# Bacteroides thetaiotaomicron phosphoribosylformylglycinamidine cyclo-ligase (EC 6.3.3.1) (AIR synthase) (Phosphoribosyl-aminoimidazole synthetase) (BT_4211)

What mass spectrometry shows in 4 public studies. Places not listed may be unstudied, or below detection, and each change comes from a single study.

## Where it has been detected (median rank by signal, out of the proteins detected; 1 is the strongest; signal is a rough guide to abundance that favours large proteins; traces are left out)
- cultured cells (Bacteroides thetaiotaomicron with Agathobacter rectalis); rank 370 of 2000 (1 study)
- cultured cells; rank 390 of 1900 (4 studies, 360 to 820)

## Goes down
- egg-white protein vs glucose as sole carbon source [Bacteroides thetaiotaomicron VPI-5482 cultures in minimal medium]: 1.9-fold (n=3)
- mucin vs glucose as sole carbon source [Bacteroides thetaiotaomicron VPI-5482 cultures in minimal medium]: 2-fold (n=3)
- soy protein vs glucose as sole carbon source [Bacteroides thetaiotaomicron VPI-5482 cultures in minimal medium]: 2-fold (n=3)